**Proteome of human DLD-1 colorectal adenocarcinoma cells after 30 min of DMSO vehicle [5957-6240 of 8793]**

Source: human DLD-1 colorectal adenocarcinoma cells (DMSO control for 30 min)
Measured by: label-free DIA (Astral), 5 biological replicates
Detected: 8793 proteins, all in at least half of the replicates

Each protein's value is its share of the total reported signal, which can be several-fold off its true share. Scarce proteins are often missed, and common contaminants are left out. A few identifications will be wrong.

MRPL34, Large ribosomal subunit protein bL34m	5.9 ppm
HAUS2, HAUS augmin-like complex subunit 2	5.9 ppm
ARVCF, Splicing regulator ARVCF	5.9 ppm
BCL2L12, Bcl-2-like protein 12	5.9 ppm
NDOR1, NADPH-dependent diflavin oxidoreductase 1	5.9 ppm
FAAH, Fatty-acid amide hydrolase 1	5.9 ppm
ARID4B, AT-rich interactive domain-containing protein 4B	5.9 ppm
C4orf33, UPF0462 protein C4orf33	5.9 ppm
ACOT4, Peroxisomal succinyl-coenzyme A thioesterase	5.9 ppm
ASCC1, Activating signal cointegrator 1 complex subunit 1	5.9 ppm
NFX1, Transcriptional repressor NF-X1	5.9 ppm
RNF169, E3 ubiquitin-protein ligase RNF169	5.9 ppm
RBM45, RNA-binding protein 45	5.9 ppm
NTHL1, Endonuclease III-like protein 1	5.9 ppm
C2CD2L, Phospholipid transfer protein C2CD2L	5.9 ppm
ASAP2, Arf-GAP with SH3 domain, ANK repeat and PH domain-containing protein 2	5.9 ppm
NEURL4, Neuralized-like protein 4	5.9 ppm
NAP1L5, Nucleosome assembly protein 1-like 5	5.9 ppm
PLAUR, Urokinase plasminogen activator surface receptor	5.9 ppm
GRK6, G protein-coupled receptor kinase 6	5.9 ppm
MTCL2, Microtubule cross-linking factor 2	5.9 ppm
NMI, N-myc-interactor	5.9 ppm
TOB2, Protein Tob2	5.9 ppm
CCNC, Cyclin-C	5.8 ppm
SIRT2, NAD-dependent protein deacetylase sirtuin-2	5.8 ppm
TTYH3, Protein tweety homolog 3	5.8 ppm
MTO1, 5-taurinomethyluridine-[tRNA] synthase subunit MTO1, mitochondrial	5.8 ppm
TULP3, Tubby-related protein 3	5.8 ppm
USP3, Ubiquitin carboxyl-terminal hydrolase 3	5.8 ppm
HPGD, 15-hydroxyprostaglandin dehydrogenase [NAD(+)]	5.8 ppm
CAMKK1, Calcium/calmodulin-dependent protein kinase kinase 1	5.8 ppm
PPP1R3D, Protein phosphatase 1 regulatory subunit 3D	5.8 ppm
SAC3D1, SAC3 domain-containing protein 1	5.8 ppm
AP3S2, AP-3 complex subunit sigma-2	5.8 ppm
KCNAB2, Voltage-gated potassium channel subunit beta-2	5.8 ppm
MFSD1, Lysosomal dipeptide transporter MFSD1	5.8 ppm
PLEKHA6, Pleckstrin homology domain-containing family A member 6	5.8 ppm
ULBP3, UL16-binding protein 3	5.8 ppm
NEK1, Serine/threonine-protein kinase Nek1	5.8 ppm
DOT1L, Histone-lysine N-methyltransferase, H3 lysine-79 specific	5.8 ppm
VARS2, Valine--tRNA ligase, mitochondrial	5.8 ppm
ANKRD39, Ankyrin repeat domain-containing protein 39	5.8 ppm
SNX21, Sorting nexin-21	5.8 ppm
TTC39C, Tetratricopeptide repeat protein 39C	5.8 ppm
GATM, Glycine amidinotransferase, mitochondrial	5.8 ppm
RBPMS, RNA-binding protein with multiple splicing	5.8 ppm
ADGRA3, Adhesion G protein-coupled receptor A3	5.8 ppm
BORCS8, BLOC-1-related complex subunit 8	5.8 ppm
RCHY1, RING finger and CHY zinc finger domain-containing protein 1	5.8 ppm
SLC12A9, Solute carrier family 12 member 9	5.7 ppm
C18orf21, UPF0711 protein C18orf21	5.7 ppm
CDR2L, Cerebellar degeneration-related protein 2-like	5.7 ppm
SNRNP48, U11/U12 small nuclear ribonucleoprotein 48 kDa protein	5.7 ppm
USP40, Ubiquitin carboxyl-terminal hydrolase 40	5.7 ppm
PRDM10, PR domain zinc finger protein 10	5.7 ppm
ATRIP, ATR-interacting protein	5.7 ppm
SPIRE1, Protein spire homolog 1	5.7 ppm
OPLAH, 5-oxoprolinase	5.7 ppm
NCOR2, Nuclear receptor corepressor 2	5.7 ppm
ARHGAP27, Rho GTPase-activating protein 27	5.7 ppm
TCF12, Transcription factor 12	5.7 ppm
FAM111B, Serine protease FAM111B	5.7 ppm
BRD1, Bromodomain-containing protein 1	5.7 ppm
ARHGEF11, Rho guanine nucleotide exchange factor 11	5.7 ppm
DTNB, Dystrobrevin beta	5.7 ppm
CIAO3, Cytosolic iron-sulfur assembly component 3	5.7 ppm
AVL9, Late secretory pathway protein AVL9 homolog	5.7 ppm
P2RX4, P2X purinoceptor 4	5.7 ppm
PTCD2, Pentatricopeptide repeat-containing protein 2, mitochondrial	5.7 ppm
MAP3K4, Mitogen-activated protein kinase kinase kinase 4	5.7 ppm
PI4K2B, Phosphatidylinositol 4-kinase type 2-beta	5.7 ppm
CDK8, Cyclin-dependent kinase 8	5.7 ppm
MED31, Mediator of RNA polymerase II transcription subunit 31	5.7 ppm
SEC22A, Vesicle-trafficking protein SEC22a	5.7 ppm
CNOT4, CCR4-NOT transcription complex subunit 4	5.7 ppm
PIBF1, Progesterone-induced-blocking factor 1	5.7 ppm
PRR15, Proline-rich protein 15	5.6 ppm
LCOR, Ligand-dependent corepressor	5.6 ppm
SMURF2, E3 ubiquitin-protein ligase SMURF2	5.6 ppm
CPTP, Ceramide-1-phosphate transfer protein	5.6 ppm
NBEAL2, Neurobeachin-like protein 2	5.6 ppm
RYBP, RING1 and YY1-binding protein	5.6 ppm
RNF167, E3 ubiquitin-protein ligase RNF167	5.6 ppm
MBD1, Methyl-CpG-binding domain protein 1	5.6 ppm
MGAT5, Alpha-1,6-mannosylglycoprotein 6-beta-N-acetylglucosaminyltransferase A	5.6 ppm
FITM2, Acyl-coenzyme A diphosphatase FITM2	5.6 ppm
ESS2, Splicing factor ESS-2 homolog	5.6 ppm
ZNF592, Zinc finger protein 592	5.6 ppm
POLG2, DNA polymerase subunit gamma-2	5.6 ppm
SHARPIN, Sharpin	5.6 ppm
MED16, Mediator of RNA polymerase II transcription subunit 16	5.6 ppm
SOWAHC, Ankyrin repeat domain-containing protein SOWAHC	5.6 ppm
HPS6, BLOC-2 complex member HPS6	5.6 ppm
CENPE, Centromere-associated protein E	5.6 ppm
WDSUB1, WD repeat, SAM and U-box domain-containing protein 1	5.6 ppm
TMT1A, Thiol S-methyltransferase TMT1A	5.6 ppm
AKIRIN2, Akirin-2	5.6 ppm
TTK, Dual specificity protein kinase TTK	5.6 ppm
FBXL20, F-box/LRR-repeat protein 20	5.6 ppm
TUFT1, Tuftelin	5.6 ppm
R3HDM1, R3H domain-containing protein 1	5.6 ppm
IGFBP2, Insulin-like growth factor-binding protein 2	5.6 ppm
C11orf52, Uncharacterized protein C11orf52	5.6 ppm
FAM83B, Protein FAM83B	5.6 ppm
MYO5A, Unconventional myosin-Va	5.6 ppm
CRADD, Death domain-containing protein CRADD	5.6 ppm
MAFF, Transcription factor MafF	5.6 ppm
SSBP4, Single-stranded DNA-binding protein 4	5.6 ppm
NDUFA1, NADH dehydrogenase [ubiquinone] 1 alpha subcomplex subunit 1	5.6 ppm
SRCIN1, SRC kinase signaling inhibitor 1	5.5 ppm
KATNA1, Katanin p60 ATPase-containing subunit A1	5.5 ppm
LETMD1, LETM1 domain-containing protein 1	5.5 ppm
ZNF768, Zinc finger protein 768	5.5 ppm
INO80, Chromatin-remodeling ATPase INO80	5.5 ppm
TXNDC16, Thioredoxin domain-containing protein 16	5.5 ppm
Q6ZSR9, Uncharacterized protein FLJ45252	5.5 ppm
MTRF1L, Peptide chain release factor 1-like, mitochondrial	5.5 ppm
C18orf32, UPF0729 protein C18orf32	5.5 ppm
MTFMT, Methionyl-tRNA formyltransferase, mitochondrial	5.5 ppm
PHKB, Phosphorylase b kinase regulatory subunit beta	5.5 ppm
TAOK2, Serine/threonine-protein kinase TAO2	5.5 ppm
PPP3CC, Serine/threonine-protein phosphatase 2B catalytic subunit gamma isoform	5.5 ppm
ACOT11, Acyl-coenzyme A thioesterase 11	5.5 ppm
GNPTG, N-acetylglucosamine-1-phosphotransferase subunit gamma	5.5 ppm
WWC2, Protein WWC2	5.5 ppm
GMEB2, Glucocorticoid modulatory element-binding protein 2	5.5 ppm
COA1, Cytochrome c oxidase assembly factor 1 homolog	5.5 ppm
DCTN5, Dynactin subunit 5	5.5 ppm
FARP2, FERM, ARHGEF and pleckstrin domain-containing protein 2	5.5 ppm
PTAR1, Protein prenyltransferase alpha subunit repeat-containing protein 1	5.5 ppm
CTU2, Cytoplasmic tRNA 2-thiolation protein 2	5.5 ppm
TRPT1, tRNA 2'-phosphotransferase 1	5.5 ppm
GTF2I, General transcription factor II-I	5.5 ppm
NKIRAS2, NF-kappa-B inhibitor-interacting Ras-like protein 2	5.5 ppm
DMAC2, Distal membrane-arm assembly complex protein 2	5.5 ppm
CENPQ, Centromere protein Q	5.5 ppm
TGFB1, Transforming growth factor beta-1 proprotein	5.4 ppm
ORAI1, Calcium release-activated calcium channel protein 1	5.4 ppm
LMBRD2, G-protein coupled receptor-associated protein LMBRD2	5.4 ppm
PROSER1, Proline and serine-rich protein 1	5.4 ppm
UBXN8, UBX domain-containing protein 8	5.4 ppm
ZFP36L1, mRNA decay activator protein ZFP36L1	5.4 ppm
RUNX1, Runt-related transcription factor 1	5.4 ppm
WDR41, WD repeat-containing protein 41	5.4 ppm
BRAP, BRCA1-associated protein	5.4 ppm
AIRIM, AFG2-interacting ribosome maturation factor	5.4 ppm
DCP2, m7GpppN-mRNA hydrolase	5.4 ppm
SEC14L1, SEC14-like protein 1	5.4 ppm
FBXO45, F-box/SPRY domain-containing protein 1	5.4 ppm
THTPA, Thiamine-triphosphatase	5.4 ppm
ZNF384, Zinc finger protein 384	5.4 ppm
GABARAP, Gamma-aminobutyric acid receptor-associated protein	5.4 ppm
TP53I11, Tumor protein p53-inducible protein 11	5.4 ppm
ANKIB1, Ankyrin repeat and IBR domain-containing protein 1	5.4 ppm
TTC13, Tetratricopeptide repeat protein 13	5.4 ppm
ZFAND1, AN1-type zinc finger protein 1	5.4 ppm
WNK2, Serine/threonine-protein kinase WNK2	5.4 ppm
TTC21B, Tetratricopeptide repeat protein 21B	5.4 ppm
BRD7, Bromodomain-containing protein 7	5.4 ppm
PPP3CB, Serine/threonine-protein phosphatase 2B catalytic subunit beta isoform	5.4 ppm
PHAF1, Phagosome assembly factor 1	5.4 ppm
C14orf119, Uncharacterized protein C14orf119	5.4 ppm
IFI35, Interferon-induced 35 kDa protein	5.4 ppm
TMEM35B, Transmembrane protein 35B	5.3 ppm
DHTKD1, 2-oxoadipate dehydrogenase complex component E1	5.3 ppm
RCCD1, RCC1 domain-containing protein 1	5.3 ppm
GRAMD1C, Protein Aster-C	5.3 ppm, found in 4 of 5
CNKSR1, Connector enhancer of kinase suppressor of ras 1	5.3 ppm
SKIC2, Superkiller complex protein 2	5.3 ppm
ZNHIT3, Zinc finger HIT domain-containing protein 3	5.3 ppm
SDHAF3, Succinate dehydrogenase assembly factor 3, mitochondrial	5.3 ppm
GGNBP2, Gametogenetin-binding protein 2	5.3 ppm
PRR36, Proline-rich protein 36	5.3 ppm
ALKBH8, tRNA (carboxymethyluridine(34)-5-O)-methyltransferase ALKBH8	5.3 ppm
Mgu, Uroporphyrinogen-III synthase	5.3 ppm
DHX40, Probable ATP-dependent RNA helicase DHX40	5.3 ppm
IFIT1, Antiviral innate immune response effector IFIT1	5.3 ppm
PTBP2, Polypyrimidine tract-binding protein 2	5.3 ppm
ACAD11, Acyl-CoA dehydrogenase family member 11	5.3 ppm
EFNA1, Ephrin-A1	5.3 ppm
CDK16, Cyclin-dependent kinase 16	5.3 ppm
ARB2A, Cotranscriptional regulator ARB2A	5.3 ppm
TMEM160, Transmembrane protein 160	5.3 ppm
AGFG2, Arf-GAP domain and FG repeat-containing protein 2	5.3 ppm
VGLL4, Transcription cofactor vestigial-like protein 4	5.3 ppm
APH1A, Gamma-secretase subunit APH-1A	5.3 ppm
TAF1, Transcription initiation factor TFIID subunit 1	5.3 ppm
NFKBIA, NF-kappa-B inhibitor alpha	5.3 ppm
ANXA8, Annexin A8	5.3 ppm, found in 4 of 5
CLEC16A, Protein CLEC16A	5.3 ppm
PRAG1, Inactive tyrosine-protein kinase PRAG1	5.3 ppm
RXRA, Retinoic acid receptor RXR-alpha	5.3 ppm
PUS10, tRNA pseudouridine synthase Pus10	5.2 ppm
STK17A, Serine/threonine-protein kinase 17A	5.2 ppm
THAP12, 52 kDa repressor of the inhibitor of the protein kinase	5.2 ppm
CLGN, Calmegin	5.2 ppm
B4GAT1, Beta-1,4-glucuronyltransferase 1	5.2 ppm
JUN, Transcription factor Jun	5.2 ppm
CHCHD7, Coiled-coil-helix-coiled-coil-helix domain-containing protein 7	5.2 ppm
DVL1, Segment polarity protein dishevelled homolog DVL-1	5.2 ppm
FRMD8, FERM domain-containing protein 8	5.2 ppm
DNAJC25, DnaJ homolog subfamily C member 25	5.2 ppm
RASAL2, Ras GTPase-activating protein nGAP	5.2 ppm
STX2, Syntaxin-2	5.2 ppm
AHR, Aryl hydrocarbon receptor	5.2 ppm
ATP2B4, Plasma membrane calcium-transporting ATPase 4	5.2 ppm
NLRX1, NLR family member X1	5.2 ppm
PLPP2, Phospholipid phosphatase 2	5.2 ppm
BLTP3B, Bridge-like lipid transfer protein family member 3B	5.2 ppm
OMA1, Metalloendopeptidase OMA1, mitochondrial	5.2 ppm
ZFC3H1, Zinc finger C3H1 domain-containing protein	5.2 ppm
SORL1, Sortilin-related receptor	5.2 ppm
MED7, Mediator of RNA polymerase II transcription subunit 7	5.2 ppm
HPS5, BLOC-2 complex member HPS5	5.2 ppm
TICRR, Treslin	5.2 ppm
CTU1, Cytoplasmic tRNA 2-thiolation protein 1	5.2 ppm
ELMO1, Engulfment and cell motility protein 1	5.2 ppm
ERRFI1, ERBB receptor feedback inhibitor 1	5.2 ppm
FBXW11, F-box/WD repeat-containing protein 11	5.2 ppm
TCF3, Transcription factor E2-alpha	5.2 ppm
MRPL42, Large ribosomal subunit protein mL42	5.2 ppm
CR2, Complement receptor type 2	5.2 ppm
COQ7, NADPH-dependent 3-demethoxyubiquinone 3-hydroxylase, mitochondrial	5.1 ppm
DDR1, Epithelial discoidin domain-containing receptor 1	5.1 ppm
CENPX, Centromere protein X	5.1 ppm
OSGEPL1, tRNA N6-adenosine threonylcarbamoyltransferase, mitochondrial	5.1 ppm
TRNAU1AP, tRNA selenocysteine 1-associated protein 1	5.1 ppm
FOXRED2, FAD-dependent oxidoreductase domain-containing protein 2	5.1 ppm
KIDINS220, Kinase D-interacting substrate of 220 kDa	5.1 ppm
RCE1, CAAX prenyl protease 2	5.1 ppm
MYORG, Myogenesis-regulating glycosidase	5.1 ppm
SPRY4, Protein sprouty homolog 4	5.1 ppm
HMG20B, SWI/SNF-related matrix-associated actin-dependent regulator of chromatin subfamily E member 1-related	5.1 ppm
MICAL1, [F-actin]-monooxygenase MICAL1	5.1 ppm
KDM5A, Lysine-specific demethylase 5A	5.1 ppm
CHD3, Chromodomain-helicase-DNA-binding protein 3	5.1 ppm
HSP90AA4P, Putative heat shock protein HSP 90-alpha A4	5.1 ppm
ARID5B, AT-rich interactive domain-containing protein 5B	5.1 ppm
PHACTR2, Phosphatase and actin regulator 2	5.1 ppm
ARL6, ADP-ribosylation factor-like protein 6	5.1 ppm
MKRN1, E3 ubiquitin-protein ligase makorin-1	5.1 ppm
BNIP3L, BCL2/adenovirus E1B 19 kDa protein-interacting protein 3-like	5.1 ppm
L1CAM, Neural cell adhesion molecule L1	5.1 ppm, found in 3 of 5
AP5S1, AP-5 complex subunit sigma-1	5.1 ppm
REL, Proto-oncogene c-Rel	5.1 ppm
HPSE, Heparanase	5.1 ppm
GPATCH11, G patch domain-containing protein 11	5.1 ppm
ARRDC1, Arrestin domain-containing protein 1	5.1 ppm
MIS18A, Protein Mis18-alpha	5.1 ppm
MRS2, Magnesium transporter MRS2 homolog, mitochondrial	5 ppm
ZFAND3, AN1-type zinc finger protein 3	5 ppm
PBX2, Pre-B-cell leukemia transcription factor 2	5 ppm
KLHL7, Kelch-like protein 7	5 ppm
USP30, Ubiquitin carboxyl-terminal hydrolase 30	5 ppm
MAML1, Mastermind-like protein 1	5 ppm
ZFAND5, AN1-type zinc finger protein 5	5 ppm
ESRP1, Epithelial splicing regulatory protein 1	5 ppm
LRRC14, Leucine-rich repeat-containing protein 14	5 ppm
NR2C2, Nuclear receptor subfamily 2 group C member 2	5 ppm
INPP4A, Inositol polyphosphate-4-phosphatase type I A	5 ppm
FZD2, Frizzled-2	5 ppm
PLEKHF1, Pleckstrin homology domain-containing family F member 1	5 ppm
PAAT, ATPase PAAT	5 ppm
SERAC1, Protein SERAC1	5 ppm
NR2C1, Nuclear receptor subfamily 2 group C member 1	5 ppm
BUB1, Mitotic checkpoint serine/threonine-protein kinase BUB1	5 ppm
BPGM, Bisphosphoglycerate mutase	5 ppm
RSPRY1, RING finger and SPRY domain-containing protein 1	5 ppm
SEC61A2, Protein transport protein Sec61 subunit alpha isoform 2	5 ppm
PEX1, Peroxisomal ATPase PEX1	5 ppm
TERF1, Telomeric repeat-binding factor 1	5 ppm
DOCK8, Dedicator of cytokinesis protein 8	5 ppm
PTS, 6-pyruvoyl tetrahydrobiopterin synthase	5 ppm
DDX59, Probable ATP-dependent RNA helicase DDX59	5 ppm
WWP1, NEDD4-like E3 ubiquitin-protein ligase WWP1	5 ppm
TEAD4, Transcriptional enhancer factor TEF-3	5 ppm
TMEM65, Transmembrane protein 65	5 ppm
PTGR3, Prostaglandin reductase 3	5 ppm
C1GALT1C1, C1GALT1-specific chaperone 1	5 ppm
MTNAP1, Mitochondrial nucleoid-associated protein 1	5 ppm
RAPGEF6, Rap guanine nucleotide exchange factor 6	5 ppm
LEPROTL1, Leptin receptor overlapping transcript-like 1	4.9 ppm
ZNF564, Zinc finger protein 564	4.9 ppm
PASK, PAS domain-containing serine/threonine-protein kinase	4.9 ppm